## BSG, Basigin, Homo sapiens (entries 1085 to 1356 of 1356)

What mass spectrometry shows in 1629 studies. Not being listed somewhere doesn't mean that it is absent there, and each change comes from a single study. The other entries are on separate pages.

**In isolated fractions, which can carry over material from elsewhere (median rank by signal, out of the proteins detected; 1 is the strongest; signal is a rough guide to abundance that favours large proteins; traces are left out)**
MOLM-13 cells, mitochondria	#460 of 2100 (1 study)
MDA-MB-231 cells, nucleus	#700 of 4600 (1 study)
brain microvascular endothelial cells, extracellular vesicles	#490 of 2200 (2 studies, 120 to 860)
OMM2.5 cells, extracellular vesicles	#410 of 1600 (1 study)
SH-SY5Y cells, mitochondria	#570 of 3000 (1 study)
glomerulus, cellular fraction	#500 of 2300 (1 study)
U2OS cells, nucleus	#590 of 3100 (1 study)
MCF-7 cells, extracellular vesicles	#500 of 2100 (3 studies, 150 to 610)
breast adipose tissue, extracellular vesicles	#520 of 2300 (1 study)
Huh7 cells, cytoplasm	#840 of 5700 (1 study)
white matter, extracellular vesicles	#670 of 3500 (1 study)
fetal cortex cerebroids, cellular CHAPS-soluble fraction	#590 of 2700 (1 study)
HCT116 cells, cytoplasm	#590 of 2700 (1 study)
liver, low-speed pellet	#690 of 3600 (1 study)
HEK293 cells, chromatin	#770 of 4500 (1 study)
RKO cells, culture medium	#540 of 2200 (1 study)
mesenchymal stromal cells, extracellular vesicles	#550 of 2200 (1 study)
MDS-L cells, nucleus	#590 of 2400 (1 study)
angular gyrus, sarkosyl-insoluble fraction	#1000 of 7500 (1 study)
LoVo cells, culture medium	#560 of 2100 (1 study)
KG-1a cells, SMA-resistant membranes	#630 of 2700 (1 study)
K562 cells, NP-40-soluble fraction	#900 of 5400 (1 study)
colorectal cancer cell lines, culture medium	#790 of 4100 (1 study)
PC-3 cells, membranes	#860 of 4600 (1 study)
HEK293 cells, nucleoplasm	#780 of 3700 (2 studies, 770 to 780)
MDA-MB-231 cells, culture medium	#660 of 2700 (1 study)
cerebral cortex, synaptoneurosomes	#940 of 5400 (1 study)
3D bone model, culture medium	#610 of 2300 (1 study)
liver, microsomes	#800 of 3800 (1 study)
K562 cells, lysosomal insoluble fraction	#780 of 3600 (1 study)
HEK293F cells, nucleus	#960 of 5100 (1 study)
SK-BR-3 cells, membranes	#680 of 2500 (1 study)
engineered vascular tissue, ECM-enriched extract (guanidine)	#1200 of 7800 (1 study)
urine, extracellular vesicles	#730 of 2700 (3 studies, 460 to 790)
HEK293F cells, cytoplasm	#1100 of 5700 (1 study)
cancer-associated fibroblasts, culture medium	#910 of 4100 (1 study)
pancreatic cancer cell lines, nucleus	#770 of 2800 (1 study)
RPE1 cells, chromatin	#990 of 4600 (1 study)
H1299 cells, nuclear inclusions	#850 of 3300 (1 study)
BLaER1 cells, chromatin	#1000 of 4800 (1 study)
angular gyrus, Sarkosyl-soluble fraction	#950 of 4000 (1 study)
fibroblasts, organelles	#1300 of 6700 (1 study)
bronchial epithelial cells, mucus	#1100 of 4000 (1 study)
HBEC34-KT cells, culture medium	#1200 of 5000 (1 study)
lung cancer cell lines, culture medium	#1100 of 4100 (1 study)
hippocampus, lysis buffer extract	#1200 of 4300 (1 study)
nasal epithelial cells, mucus	#1100 of 4000 (1 study)
fibroblasts, organelles (Homo sapiens with Murine respirovirus)	#1500 of 6700 (1 study)
fibroblasts, nucleus (Homo sapiens with Murine respirovirus)	#1600 of 6600 (1 study)
fibroblasts, nucleus	#1800 of 6600 (1 study)

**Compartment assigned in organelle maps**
plasma membrane	U2OS cells, Flp-In 293 cells, MRC-5 cells, fibroblasts, HCC827 cells, NCI-H322 cells, U251 cells, liver, HEK293 cells, SGBS preadipocytes, CFBE41o- cells, A549 cells

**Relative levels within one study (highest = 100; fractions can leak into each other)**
upper aerodigestive tract cancer cell lines 100, central nervous system cancer cell lines 95, kidney cancer cell lines 92, esophagus cancer cell lines 88, down to haematopoietic and lymphoid cancer cell lines 47
hCMEC/D3 cells plasma membrane 100, HBMEC/ciB cells plasma membrane 89, hCMEC/D3 cells crude membranes 57, HBMEC/ciB cells crude membranes 42
BT-549 cells 100, HCC1937 cells 98, HCC70 cells 69, SK-BR-3 cells 61, down to LCC2 cells 41
HCC38 cells 100, BT-20 cells 93, SUM149PT cells 89, MDA-MB-157 cells 78, down to T47D cells 42
induced pluripotent stem cells 100, neural progenitor cells 9, cortical neurons 5
hepatic stellate cells 100, hepatocytes 38, liver sinusoidal endothelial cells 32, Kupffer cells 28
Caki-1 cells 100, ECRF24 cells 98, A-498 cells 85, Caki-2 cells 66, down to ACHN cells 49
REH cells cell surface 100, SEM cells cell surface 43, RS4;11 cells cell surface 41, BEL-1 cells cell surface 38, down to BV-173 cells cell surface 18
HL-60 cells 100, PLB-985 cells 68, Mono-Mac-6 cells 65, NB4 cells 63, down to EOL-1 cells 16
RPMI-7951 cells 100, SH-4 cells 60, A375 cells 58, SK-MEL-3 cells 39, down to G-361 cells 25
MDA-MB-231 cells extracellular vesicles 100, MCF7 cells extracellular vesicles 94, ZR-75 cells extracellular vesicles 46, MDA-MB-453 cells extracellular vesicles 17
KYSE-270 cells 100, SU.86.86 cells 58, COR-L24 cells 28, TT cells 15
2102Ep cells 100, embryonic stem cells 95, foreskin fibroblasts 45
HFE cells 100, NUGC cells 77, MKN cells 45
induced pluripotent stem cells 100, iPSC-derived endothelial cells 26, HUVEC 20
fractions of trophectoderm stem cells: extracellular vesicles 100, nanovesicles 12, whole 7
HEK293T cells 100, CAL-33 cells 91, Jurkat cells 50, SK-N-AS cells 47
HCT116 cells 100, RPE1 cells 95, HEK293T cells 72, U2OS cells 52
SNU-387 cells 100, HepG2 cells 97, PH5CH hepatocytes 69, Huh7 cells 62, down to HLF cells 26
A431 cells 100, NCI-H1975 cells 49, K562 cells 41, BLM cells 38, down to MCF7 cells 6
colorectal cancer cell lines culture medium 100, cancer-associated fibroblasts culture medium 86, lung cancer cell lines culture medium 66, pancreatic cancer cell lines culture medium 57
Panc 10.05 cells 100, MIA PaCa-2 cells 75, HPAC cells 63, SW1990 cells 55, down to AsPC-1 cells 28
SNU-387 cells 100, HepG2 cells 98, PH5CH-LTm cells 91, PH5CM-LTb1 cells 87, down to HLF cells 26
GIN31 cells 100, astrocytes 93, GIN8 cells 55, GIN28 cells 49
CaOV3 cells 100, SK-OV-3 cells 63, OVSAHO cells 63, A2780 cells 49, down to ES-2 cells 27
MCF10A cells 100, MDA-MB-231 cells 52, BT-549 cells 44
fractions of HEK293T cells: REEP5-positive ER membrane vesicles 100, microsomes 46, whole 16
fractions of MDA-MB-231 cells: motile vesicles 100, large extracellular vesicles 80, blebbisomes 52, small extracellular vesicles 33

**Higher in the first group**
6 Gy irradiation (48 h) vs untreated, in PBRM1 knockout cells [human 1BR3-hTERT immortalized fibroblasts]: 1.4-fold (n=2)
gemcitabine (20 nM, 24 h) vs untreated [human A375 melanoma cells]: 1.6-fold (n=3)
vemurafenib (24 h) vs untreated [human A375 melanoma cells]: 1.9-fold (n=3)
SARS-CoV-2 infection vs mock [primary human brain astrocytes cultured from healthy cortical tissue]: 1.6-fold (n=3)
HIV-1 and SARS-CoV-2 co-infection vs mock [primary human brain astrocytes cultured from healthy cortical tissue]: 1.6-fold (n=3)
EBV infection (2 days) vs uninfected [primary B cells isolated from human peripheral blood and cultured]: 1.7-fold (n=3)
EBV infection (4 days) vs uninfected [primary B cells isolated from human peripheral blood and cultured]: 2.3-fold (n=3)
EBV infection (7 days) vs uninfected [primary B cells isolated from human peripheral blood and cultured]: 2.8-fold (n=3)
EBV infection (14 days) vs uninfected [primary B cells isolated from human peripheral blood and cultured]: 3.4-fold (n=3)
EBV infection (28 days) vs uninfected [primary B cells isolated from human peripheral blood and cultured]: 4-fold (n=3)
paraquat (100 µM, 24 h) vs untreated [primary human brain microvascular endothelial cells]: 1.8-fold (n=3)
50 µM morphine (24 h) vs untreated [extracellular vesicles released by primary human brain microvascular endothelial cells grown in culture]: 1.9-fold (n=3)
3D culture vs 2D culture [human C3A hepatocellular carcinoma cells]: 1.9-fold (n=3)
development group (neonates and infants) vs children and adults [brain microvessels isolated from post-mortem human cortex]: 2-fold (n=10)
48 h after BCR stimulation vs before stimulation [primary chronic lymphocytic leukemia B cells from peripheral blood of patients, cultured ex vivo]: 1.9-fold (n=6)
96 h after BCR stimulation vs before stimulation [primary chronic lymphocytic leukemia B cells from peripheral blood of patients, cultured ex vivo]: 2.5-fold (n=6)
doxycycline-induced anti-PRSS35 shRNA vs anti-PRSS35 shRNA without doxycycline (DMSO) [extracellular matrix purified from cultured human dermal fibroblasts with inducible shRNA, treated with sorbitol]: 1.8-fold (n=3)
14 days of differentiation (PBS) vs undifferentiated [human neural stem cells differentiated in culture for 14 days vs human neural stem cells in culture]: 1.6-fold (n=3)
30 days of differentiation vs undifferentiated stem cells [human neocortex-derived neuroepithelial stem cell cultures]: 1.9-fold (n=3)
60 days of differentiation vs undifferentiated stem cells [human neocortex-derived neuroepithelial stem cell cultures]: 3.1-fold (n=3)
90 days of differentiation vs undifferentiated stem cells [human neocortex-derived neuroepithelial stem cell cultures]: 2.1-fold (n=3)
120 days of differentiation vs undifferentiated stem cells [human neocortex-derived neuroepithelial stem cell cultures]: 2.6-fold (n=2)
rosiglitazone vs solvent control [adipocytes differentiated in culture from stromal vascular fraction cells of human subcutaneous adipose tissue]: 1.5-fold (n=7)
orthochromatic stage vs polychromatophilic stage [FACS-sorted erythroid cells from in vitro differentiation of human CD34+ hematopoietic stem and progenitor cells]: 1.8-fold (n=4)
active eosinophilic esophagitis vs controls without active disease [esophageal biopsies from people]: 2.8-fold (n=15)
Barrett's esophagus vs normal esophagus [esophageal biopsies from humans]: 2.3-fold (n=5)
STIL vs FOXJ1-negative epithelium [laser-microdissected epithelial cells from human fallopian tube lesions and high-grade serous carcinoma]: 2-fold (n=8)
invasive carcinoma vs FOXJ1-negative epithelium [laser-microdissected epithelial cells from human fallopian tube lesions and high-grade serous carcinoma]: 2.6-fold (n=6)
5 µM FRB44 vs untreated [patient-derived GNS166 glioma stem cells cultured as adherent neural stem cell cultures]: 2.1-fold (n=4)
5 µM FRB56 vs untreated [patient-derived GNS166 glioma stem cells cultured as adherent neural stem cell cultures]: 1.9-fold (n=4)
USP18 knockout vs wild type, both treated with IFN [human HAP1 cells]: 1.9-fold (n=3)
IFNα2a vs untreated, in USP18 knockout [human HAP1 cells]: 1.5-fold (n=3)
gefitinib-resistant HCC827/GR vs parental HCC827 [human HCC827 lung adenocarcinoma cells]: 1.6-fold (n=3)
MG132 vs untreated, in wild type [cytosolic fraction of human HEK293 cells]: 2.5-fold (n=3)
14 days on 3D PDMS scaffolds vs day 0 [CD34-positive hematopoietic stem cells from mobilized peripheral blood of healthy donors, expanded in vitro]: 1.8-fold (n=4)
day 11 vs day 7 of culture [human hematopoietic stem cells cultured ex vivo]: 1.9-fold (n=4)
lesional vs non-lesional skin of psoriasis patients [laser-microdissected inner epidermis (excluding stratum corneum) of human skin biopsies]: 1.7-fold (n=8)
lesional psoriasis skin vs healthy control skin [laser-microdissected inner epidermis (excluding stratum corneum) of human skin biopsies]: 2.6-fold (n=8)
day 13 of differentiation vs day 0 iPSCs [human Ff-I01 iPSCs differentiated into hepatocyte-like cells in 2D culture]: 1.5-fold (n=3)
day 17 of differentiation vs day 0 iPSCs [human Ff-I01 iPSCs differentiated into hepatocyte-like cells in 2D culture]: 1.7-fold (n=2)
chronic BRAF-inhibitor resistant vs parental, both DMSO-treated [human K029A melanoma cells]: 1.5-fold (n=3)
hepatocellular carcinoma tumor vs adjacent non-tumorous liver [immune cell-depleted cell pellets (tumor, hepatocyte and stromal cells) from liver tissue of patients with hepatocellular carcinoma]: 1.5-fold (n=29)
M1 macrophages vs monocytes [monocyte-derived myeloid cells from healthy human blood donors vs monocytes from healthy human blood donors]: 1.8-fold (n=3)
FGF2 (24 h) vs control [human MCF-7 breast cancer cells]: 1.6-fold (n=3)
palbociclib (7 days) vs DMSO [serum-free culture medium of human MDA-MB-231 breast cancer cells]: 1.7-fold (n=3)
CPYPP (10 µM, 24 h) vs untreated [human MDA-MB-435 cells]: 2.1-fold (n=2)
CAF-induced MDSC vs immature dendritic cells [monocyte-derived myeloid cells from healthy human blood donors]: 2-fold (n=3)
compound T (48 h) vs DMSO [human NCI-H660 cells]: 1.5-fold (n=3)
day 120 vs day 40 in hSYN1::dTomato+ neurons [hSYN1::dTomato-positive cells FACS-sorted from telencephalic organoids grown from human H9 dual reporter stem cells]: 1.5-fold (n=3)
pancreatoblastoma vs normal [formalin-fixed paraffin-embedded pancreas tissue from people]: 2-fold (n=9)
pancreatoblastoma vs acinar cell carcinoma [formalin-fixed paraffin-embedded pancreas tissue from people]: 1.7-fold (n=10)
5 uM brequinar (24 h) vs DMSO [human PaTu-8988T pancreatic cancer cells]: 1.5-fold (n=3)
signet ring carcinoma cells vs non-cancerous epithelial cells [laser-microdissected cells from formalin-fixed prostate tissue of a patient with signet ring cell carcinoma]: 2.8-fold (n=3)
blood frozen at -80 °C for 21 days vs fresh, extruded vesicles [erythrocyte membrane vesicles extruded from ghosts of human donor erythrocytes]: 1.8-fold (n=3)
2 days after wounding vs 1 day after wounding [full-thickness skin biopsies from leg wounds of healthy older adults]: 1.5-fold (n=14)
7 days after wounding vs 1 day after wounding [full-thickness skin biopsies from leg wounds of healthy older adults]: 1.3-fold (n=14)
FB23-2 (8 µM, 24 h) vs DMSO [patient-derived SU-DIPGXIII diffuse midline glioma cells]: 1.7-fold (n=3)
TNF plus cycloheximide (4 h) vs before treatment [culture supernatant of human THP-1 cells]: 12-fold (n=4)
TNF plus cycloheximide (24 h) vs before treatment [culture supernatant of human THP-1 cells]: 8.6-fold (n=4)
lytic reactivation vs latent, both UV-crosslinked [XRNAX interphase extracts from KSHV-infected human TREx-BCBL1-RTA cells]: 1.9-fold (n=2)
fibroid vs myometrium [uterine fibroid tissue from women undergoing surgery vs uterine myometrium tissue from women undergoing surgery for uterine fibroids]: 1.6-fold (n=39)
reconditioning with whole blood vs decellularized [tissue-engineered human veins]: 3.6-fold (n=15)
aging vs control [human WI-38 fibroblast cells]: 1.9-fold

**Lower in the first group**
PR8 virus with NS1 F103/M106 infection vs mock [human A549 cells]: 1.7-fold (n=6)
SARS-CoV-2 infection (24 h) vs uninfected [human A549-ACE2 cells]: 1.3-fold (n=2)
myelomeningocele vs healthy fetuses [amniotic fluid supernatant from human fetal pregnancies]: 1.8-fold (n=18)
Crohn's disease affected area vs control [ascending colon biopsies from pediatric patients]: 2-fold (n=32)
ulcerative colitis affected area vs control [ascending colon biopsies from pediatric patients]: 2.6-fold (n=30)
BT-549 triple-negative breast cancer cells vs non-tumorigenic MCF-10A cells [human BT-549 breast cancer cells vs human MCF-10A breast epithelial cells]: 2.2-fold (n=9)
SARS-CoV-2 infection (24 h) vs mock [human Calu-3 cells]: 1.5-fold (n=3)
day 25 vs day 0 of differentiation [human cerebral organoids derived from stem cells]: 1.7-fold (n=4)
day 43 vs day 0 of differentiation [human cerebral organoids derived from stem cells]: 1.8-fold (n=4)
day 70 vs day 0 of differentiation [human cerebral organoids derived from stem cells]: 2.2-fold (n=4)
day 120 vs day 0 of differentiation [human cerebral organoids derived from stem cells]: 2.3-fold (n=4)
doxycycline-induced EWSR1-ERG knockdown vs untreated [human CHLA-25 Ewing sarcoma cells with doxycycline-inducible EWSR1-ERG shRNA]: 1.6-fold (n=3)
colon tumour vs non-tumour mucosa [extracellular vesicles isolated from the interstitium of human colon tissue]: 2.2-fold (n=10)
neurons vs neural progenitor cells [cortical neurons differentiated from human induced pluripotent stem cells vs neural progenitor cells differentiated from human induced pluripotent stem cells]: 1.7-fold (n=6)
cortical organoids (IDMA medium) vs undifferentiated iPSCs [10-week cortical organoids differentiated from human induced pluripotent stem cells vs human induced pluripotent stem cells (UCLiOO017-A-1 line)]: 1.8-fold (n=3)
Plasmax vs DMEM culture medium [human CRL-1620 brain cancer cells]: quantified only in DMEM (n=3)
conversion into adipocyte-like cells vs non-converted fibroblasts [normal human dermal fibroblasts cultured in vitro]: 1.5-fold (n=6)
embryoid bodies vs iPSCs [embryoid bodies differentiated from human hi12 iPSCs vs human hi12 induced pluripotent stem cells]: 1.5-fold (n=3)
doxycycline-induced EWSR1-ERG knockdown vs untreated [human EW-3 Ewing sarcoma cells with doxycycline-inducible EWSR1-ERG shRNA]: 1.6-fold (n=3)
POMGNT1 knockout vs wild type [human HEK293T cells]: 1.8-fold (n=5)
Ngn2-induced neurons (18 days) vs hiPSCs [human hiPSC-derived Ngn2-induced neurons vs human hiPSCs]: 5.4-fold (n=2)
day 1 vs day 0 of neuronal differentiation [H9 human embryonic stem cells differentiating into induced neurons by NGN2 induction]: 1.4-fold (n=2)
day 2 vs day 0 of neuronal differentiation [H9 human embryonic stem cells differentiating into induced neurons by NGN2 induction]: 1.9-fold (n=2)
day 4 vs day 0 of neuronal differentiation [H9 human embryonic stem cells differentiating into induced neurons by NGN2 induction]: 2.4-fold (n=2)
day 6 vs day 0 of neuronal differentiation [H9 human embryonic stem cells differentiating into induced neurons by NGN2 induction]: 2.4-fold (n=2); this study has 3 more such comparisons
9 days of differentiation vs undifferentiated iPSCs [human iPSC-derived NGN2-induced glial-free excitatory neurons (igNeurons) differentiated from iPSCs]: 1.7-fold (n=3)
day 40 neurons vs undifferentiated iPSCs [human iPSC-derived NGN2-induced glial-free excitatory neurons (igNeurons) differentiated from iPSCs]: 1.6-fold (n=3)
day 7 of neuronal induction vs undifferentiated iPSCs [human iPSC-derived cells carrying doxycycline-inducible NGN2, cultured feeder-free]: 2-fold (n=3)
day 14 of neuronal induction vs undifferentiated iPSCs [human iPSC-derived cells carrying doxycycline-inducible NGN2, cultured feeder-free]: 2.1-fold (n=3)
iPSC 201B7 vs parental dermal fibroblasts [human induced pluripotent stem cells 201B7 vs human dermal fibroblasts HDF1388 in culture]: 2.2-fold (n=3)
iPSC-derived endothelial cells (day 21) vs undifferentiated iPSCs [human iPSC-derived endothelial cells vs human induced pluripotent stem cells]: 3.4-fold (n=3)
day 17 of differentiation vs day 0 [human induced pluripotent stem cells differentiated into keratinocytes in culture]: 2.1-fold (n=5)
passage 0 vs day 17 of differentiation [human induced pluripotent stem cells differentiated into keratinocytes in culture]: 1.9-fold (n=5)
day 3 of neuronal differentiation vs undifferentiated iPSCs [human KOLF2.1J iPSCs differentiated into neurons in culture]: 2.1-fold (n=5)
day 7 of neuronal differentiation vs undifferentiated iPSCs [human KOLF2.1J iPSCs differentiated into neurons in culture]: 1.9-fold (n=5)
day 10 of neuronal differentiation vs undifferentiated iPSCs [human KOLF2.1J iPSCs differentiated into neurons in culture]: 2.6-fold (n=5)
day 14 of neuronal differentiation vs undifferentiated iPSCs [human KOLF2.1J iPSCs differentiated into neurons in culture]: 2.4-fold (n=5); this study has 2 more such comparisons
day 3 vs day 0 of doxycycline-induced NGN3 differentiation [human NGN3-inducible iPSC-derived neurons (NGN3m line) differentiated in culture]: 2.9-fold (n=3)
day 5 vs day 0 of doxycycline-induced NGN3 differentiation [human NGN3-inducible iPSC-derived neurons (NGN3m line) differentiated in culture]: 1.8-fold (n=3)
day 21 of differentiation vs day 0 iPSCs [human Ff-I01 iPSCs differentiated into hepatocyte-like cells in 2D culture]: 1.5-fold (n=3)
day 34 vs day 22 of differentiation [kidney organoids differentiated from human induced pluripotent stem cells]: 2.6-fold (n=3)
differentiation day 3 (72 h) vs proliferating myoblasts (day -1) [immortalized human KM155C25 skeletal muscle satellite cells]: 1.4-fold (n=3)
differentiation day 4 (96 h) vs proliferating myoblasts (day -1) [immortalized human KM155C25 skeletal muscle satellite cells]: 1.6-fold (n=3)
lymphocyte-rich hepatocellular carcinoma vs adjacent normal tissue [formalin-fixed paraffin-embedded liver tissue from patients with hepatocellular carcinoma]: 3.2-fold (n=13)
CL1-5 cell line vs CL1-0 cell line [membrane proteins from human lung adenocarcinoma cell lines]: 2.1-fold (n=3)
classical Hodgkin lymphoma cells vs germinal centre B cells [laser-microdissected cells from FFPE lymph node tissue of a patient with composite lymphoma]: 2.1-fold (n=4, technical repeats)
TGF-β1 (10 days) vs untreated [human MCF10A cells]: 1.5-fold (n=2)
long-term estrogen-deprived (LTED) vs parental, both serum-starved and unstimulated [human MCF7 breast cancer cells]: 1.9-fold (n=3)
long-term estrogen-deprived (LTED) cells in their own estrogen-free medium vs parental cells in normal medium [human MCF7 breast cancer cells]: 1.9-fold (n=3)
tamoxifen-resistant (TAMR) cells with 4-hydroxytamoxifen vs parental cells in normal medium [human MCF7 breast cancer cells]: 1.6-fold (n=3)
long-term estrogen deprivation vs parental regular medium [human MCF7 breast cancer cells]: 2-fold (n=3)
MDA-MB-231 triple-negative breast cancer cells vs non-tumorigenic MCF-10A cells [human MDA-MB-231 breast cancer cells vs human MCF-10A breast epithelial cells]: 1.9-fold (n=9)
differentiation time point 10 vs time point 1 [human iPSC-derived patterned motor neurons]: 3.3-fold (n=2)
day 10 vs day 1 of differentiation, without IGF1 [primary human myotubes differentiated in culture from skeletal muscle myoblasts in serum-free medium]: 1.9-fold (n=4)
day 10 vs day 1 of differentiation, with IGF1 [primary human myotubes differentiated in culture from skeletal muscle myoblasts in serum-free medium]: 2.3-fold (n=4)
neural progenitor cells vs pluripotent stem cells [neural progenitor cells differentiated from human induced pluripotent stem cells vs human induced pluripotent stem cells]: 10-fold (n=6)
day 21 neural stem cells vs day 0 iPSCs [3D neural stem cell spheroids derived from human SBAD2 iPSCs by neural induction vs human SBAD2 induced pluripotent stem cells]: 1.9-fold (n=5)
P3H1 siRNA vs control siRNA [human PANC-1 pancreatic cancer cells]: 1.5-fold (n=3)
5 uM brequinar (7 days) vs DMSO [human PaTu-8902 pancreatic cancer cells]: 1.5-fold (n=3)
12 h after enzymatic dissociation vs undissociated monolayer [human induced pluripotent stem cell-derived retinal pigment epithelium monolayers]: 1.4-fold (n=3)
48 h after enzymatic dissociation vs undissociated monolayer [human induced pluripotent stem cell-derived retinal pigment epithelium monolayers]: 1.5-fold (n=3)
10 µM TCBPA vs DMSO (8 days) [in vitro differentiated human SGBS adipocytes]: 1.5-fold (n=4)
retinoic acid (7 days) vs vehicle [human SH-SY5Y neuroblastoma cells]: 2-fold (n=3)
differentiated vs undifferentiated, wild type [human SH-SY5Y neuroblastoma cells]: 1.9-fold (n=3)
retinoic acid then retinoic acid plus TPA in 3% FBS for 6 days vs undifferentiated [human SH-SY5Y neuroblastoma cells]: 1.6-fold (n=3)
periprosthetic joint infection vs non-infectious arthroplasty failure [sonicate fluid from arthroplasty components removed at revision surgery from people]: 1.6-fold (n=24)
4 days vs 0 min of differentiation [human pluripotent stem cells differentiating into cerebral organoids]: 1.4-fold (n=4)
8 days vs 0 min of differentiation [human pluripotent stem cells differentiating into cerebral organoids]: 1.7-fold (n=4)
DON vs untreated [human U1 promonocytic cells latently infected with HIV-1]: 1.3-fold (n=3)
DON plus prostratin vs untreated [human U1 promonocytic cells latently infected with HIV-1]: 1.5-fold (n=3)
prostratin vs untreated [human U937 promonocytic cells]: 1.4-fold (n=3)
DON plus prostratin vs untreated [human U937 promonocytic cells]: 1.5-fold (n=3)
TA shRNA knockdown vs no knockdown, both with doxycycline for 9 days [human WaGa Merkel cell carcinoma cells]: 1.5-fold (n=3)

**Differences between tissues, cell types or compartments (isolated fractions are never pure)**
embryonal carcinoma cells vs foreskin fibroblasts [Homo sapiens]: 2.4-fold higher (n=3)
P1 subpopulation vs unfractionated bulk sEVs [Homo sapiens cardiac progenitor cells extracellular vesicles]: 2.5-fold higher (n=4)
P3 subpopulation vs unfractionated bulk sEVs [Homo sapiens cardiac progenitor cells extracellular vesicles]: 2.6-fold lower (n=4)
P1 vs P2 subpopulation [small extracellular vesicles from human cardiac progenitor cell cultures, SEC-separated]: 4.8-fold higher (n=4)
MAIT cells vs non-MAIT CD8+ T cells [FACS-sorted T cell populations from peripheral blood of healthy adult volunteers]: 2-fold higher (n=3)
membrane/organelle fraction vs cytosol, resting cells [Homo sapiens CD4+ T cells]: 3.2-fold higher (n=3)
extracellular vesicles vs input CSF [Homo sapiens cerebrospinal fluid]: 4.5-fold higher (n=2, technical repeats)
cortical plate vs ventricular zone [microdissected layers of human developing neocortex]: 2.1-fold lower (n=4, technical repeats)
exomeres vs extracellular vesicle pellet, 2D culture [conditioned medium of human DiFi colorectal cancer cells]: quantified only in EV pellet 2D (n=3)
supermeres vs extracellular vesicle pellet, 2D culture [conditioned medium of human DiFi colorectal cancer cells]: quantified only in EV pellet 2D (n=3)
exomeres vs extracellular vesicle pellet, 3D culture [conditioned medium of human DiFi colorectal cancer cells]: quantified only in EV pellet 3D (n=3)
supermeres vs extracellular vesicle pellet, 3D culture [conditioned medium of human DiFi colorectal cancer cells]: quantified only in EV pellet 3D (n=3)
non-vesicular fraction vs small EVs [conditioned medium of human DiFi colorectal cancer cells grown in a 3D hollow-fiber bioreactor]: 23-fold lower (n=4)
embryonic stem cells vs foreskin fibroblasts [Homo sapiens]: 2.2-fold higher (n=3)
nuclear vs cytoplasmic fraction, mock-infected [Homo sapiens foreskin fibroblasts]: 2.1-fold higher (n=3)
red HAVOC partition vs bulk section [FFPE IDH-wild-type glioblastoma tissue sections]: 1.8-fold lower (n=3)
plasma membrane vs crude membrane in HBMEC/ciB cells [Homo sapiens HBMEC/ciB cells]: 2.1-fold higher (n=3)
plasma membrane vs crude membrane in hCMEC/D3 cells [Homo sapiens hCMEC/D3 cells]: 1.7-fold higher (n=3)
hepatic stellate cells vs hepatocytes [Homo sapiens]: 2.6-fold higher (n=3)
HLE cells vs PH5CH hepatocytes [Homo sapiens]: 2.5-fold lower (n=3)
HT-29 cells vs iPSCs [Homo sapiens]: 1.7-fold lower (n=3)
HUVECs vs iPSCs [Homo sapiens]: 4.5-fold lower (n=3)
100,000 g pellet vs 10,000 g pellet [extracellular vesicles from conditioned medium of human Jurkat cells]: 1.7-fold higher (n=3)
KURAMOCHI vs CAOV3 cells [Homo sapiens]: 2.1-fold lower (n=6)
MCF-7 vs HEK293 cells [Homo sapiens]: 2.8-fold lower (n=3)
MoVes vs small EVs [extracellular vesicles from human MDA-MB-231 breast cancer cells]: 3.1-fold higher (n=3)
MDA-MB-453 exosomes vs MCF7 exosomes [Homo sapiens extracellular vesicles]: 5.6-fold lower (n=4)
monocytes vs CD8+ T cells [Homo sapiens]: 4.1-fold higher (n=4)
extracellular vesicle fraction vs soluble factor fraction [serum-free conditioned medium of human MRC5 lung fibroblasts]: 10-fold higher (n=5)
hSYN1::dTomato+ neurons vs SOX2::EGFP+ progenitors at day 40 [Homo sapiens]: 2.8-fold lower (n=3)
hSYN1::dTomato+ neurons vs SOX2::EGFP+ progenitors at day 60 [Homo sapiens]: 2.1-fold lower (n=3)
hSYN1::dTomato+ neurons vs SOX2::EGFP+ progenitors at day 90 [Homo sapiens]: 2.4-fold lower (n=3)
hSYN1::dTomato+ neurons vs SOX2::EGFP+ progenitors at day 120 [Homo sapiens]: 1.6-fold lower (n=3)
ductal organoids vs exocrine tissue [Homo sapiens]: 4.8-fold higher (n=2)
islets vs exocrine tissue, non-pregnant [Homo sapiens]: 2.7-fold lower (n=6)
regulatory T cells vs conventional CD4+ T cells [Homo sapiens]: 2.9-fold higher (n=3)
RKO cells vs iPSCs [Homo sapiens]: 1.7-fold lower (n=3)
small extracellular vesicles vs cell lysate [human SW480 colorectal cancer cells]: 11-fold higher (n=3)
large extracellular vesicles vs cell lysate [human SW480 colorectal cancer cells]: 9.7-fold higher (n=3)
small membrane-bound remnants vs cell lysate [human SW480 colorectal cancer cells]: 4.8-fold higher (n=3)
small extracellular vesicles vs cell lysate [human SW620 colorectal cancer cells]: 6.6-fold higher (n=3)
large extracellular vesicles vs cell lysate [human SW620 colorectal cancer cells]: 6.6-fold higher (n=3)
small membrane-bound remnants vs cell lysate [human SW620 colorectal cancer cells]: 3.2-fold higher (n=3)
extracellular vesicles vs whole cell lysate [Homo sapiens trophectoderm stem cells]: 14-fold higher (n=6)
type 2 vs type 1 fibres, before training [Homo sapiens]: 1.5-fold higher (n=5)

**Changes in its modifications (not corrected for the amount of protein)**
S362 phosphorylation (P35613): hypoxia and glucose deprivation vs normoxia and glucose-replete [human 5637 bladder cancer cells]: 1.7-fold higher (n=3)
S362 phosphorylation (P35613): CT45 siRNA vs control siRNA, carboplatin [human 59M ovarian cancer cells]: 1.6-fold lower (n=4)
S362 phosphorylation (P35613): CRP-XL (10 µg/ml, 5 min) vs resting [washed blood platelets from healthy adult volunteers]: 1.4-fold lower (n=5)
S362 phosphorylation (P35613): monkeypox virus infection (24 h) vs mock [human foreskin fibroblast HFF-1 cells]: 1.5-fold lower (n=5)
S362 phosphorylation (P35613): activation for 6 h vs unstimulated [human Jurkat T cells]: 1.5-fold higher (n=3)
S362 phosphorylation (P35613): 2 µM rosiglitazone vs solvent control [differentiated human SGBS adipocytes at day 12]: 2.6-fold higher (n=4)
S362 phosphorylation (P35613): differentiated adipocytes (solvent) vs preadipocytes [differentiated human SGBS adipocytes at day 12 vs human SGBS preadipocytes]: 2.5-fold lower (n=4)
S362 phosphorylation (P35613): MRTX1257 (72 h) vs DMSO [human SW837 colorectal cancer cells]: 1.5-fold lower (n=4)
S367 phosphorylation (P35613): 10% serum (10 min) vs untreated [human ML-1 cells]: 15-fold higher (n=4)
S367 phosphorylation (P35613): 4 days vs 0 min of differentiation [human pluripotent stem cells differentiating into cerebral organoids]: 1.8-fold lower (n=4)
S367 phosphorylation (P35613): 8 days vs 0 min of differentiation [human pluripotent stem cells differentiating into cerebral organoids]: 2.4-fold lower (n=4)
S368 phosphorylation (P35613): 10% serum (10 min) vs untreated [human ML-1 cells]: 84-fold lower (n=4)